**Anionic metabolites in the liver of obese ob/ob mice given a control adenovirus**

Leptin-deficient ob/ob mice, which become obese and insulin resistant, received a tail-vein injection of an adenovirus expressing the bacterial enzyme LacZ. This is the control arm of a study on R-spondin3, a secreted Wnt-signalling enhancer that shapes metabolic zonation around the hepatic central veins. Livers were collected a week after injection and profiled by capillary electrophoresis mass spectrometry in negative ion mode, which favours acidic and phosphorylated small molecules.

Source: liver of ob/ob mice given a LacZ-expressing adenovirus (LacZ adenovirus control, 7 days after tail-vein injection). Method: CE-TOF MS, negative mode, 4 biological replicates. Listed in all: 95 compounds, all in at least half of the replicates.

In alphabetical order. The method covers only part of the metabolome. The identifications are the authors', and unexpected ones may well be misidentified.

2,3-Bisphosphoglyceric acid; 2-Hydroxybutyric acid; 2-Hydroxyglutaric acid; 2-Hydroxyvaleric acid; 3'-Dephospho-CoA; 3-Hydroxybutyric acid; 3-Phosphoglyceric acid; 3-Ureidopropionic acid; 4-Acetamidobutanoic acid; 5-Oxoproline; 6-Phosphogluconic acid; Acetyl-CoA; Adenylosuccinic acid; ADP; ADP-glucose; ADP-ribose; AICAR; AMP; APS; Ascorbic acid; ATP; Azelaic acid: seen in 2 of 4; CDP: seen in 2 of 4; CDP-choline.
Cholic acid; cis-Aconitic acid: seen in 2 of 4; Citric acid; CMP; CMP-N-acetylneuraminic acid: seen in 3 of 4; CoA; Decanoic acid; Dihydroxyacetone phosphate; FAD; Fructose 1,6-bisphosphate; Fructose 6-phosphate; Fumaric acid; GDP; GDP-glucose; Glucaric acid; Gluconic acid; Glucose 1-phosphate; Glucose 6-phosphate; Glucuronic acid; Glycerol 3-phosphate; Glycocholic acid: seen in 2 of 4; GMP; GTP: seen in 3 of 4; Heptanoic acid: seen in 3 of 4.
Hexanoic acid; Hippuric acid: seen in 3 of 4; Hydroxyphenyllactic acid; IMP; Indoxyl sulfate: seen in 3 of 4; Isethionic acid; Isobutyric acid; Isobutyryl-CoA; Lactic acid; Lauric acid; Malic acid; Methylsuccinic acid: seen in 2 of 4; Mucic acid; myo-Inositol 2-phosphate; myo-Inositol 3-phosphate; Myristic acid; Myristoleic acid; N-Acetylalanine; N-Acetylasparagine: seen in 2 of 4; N-Acetylglucosamine 1-phosphate; N-Acetylglucosamine 6-phosphate; N-Acetylglutamic acid; N-Acetylglutamine; N-Acetylleucine: seen in 3 of 4.
N-Acetylmethionine; N-Glycolylneuraminic acid; NAD+; NADP+; NADPH; Nonanoic acid: seen in 2 of 4; Octanoic acid; Pantothenic acid; Phosphoethanolamine; Pyruvic acid; Ribose 5-phosphate; Ribulose 5-phosphate; Sedoheptulose 7-phosphate; Succinic acid; Taurocholic acid; Thiamine pyrophosphate; UDP; UDP-glucose; UDP-glucuronic acid; UDP-N-acetylglucosamine; UMP; Uric acid; Xanthosine.

The detected compounds cover central carbon metabolism: glycolytic and pentose phosphate intermediates, tricarboxylic acid cycle acids, nucleotides, nucleotide sugars and coenzymes such as CoA, acetyl-CoA, NAD+ and FAD. Conjugated bile acids such as taurocholic and glycocholic acid are also present, and 3-hydroxybutyric acid points to hepatic ketogenesis. A few compounds, such as hippuric acid and indoxyl sulfate, are host–microbial co-metabolites: the liver conjugates precursors that come from the diet or gut microbes.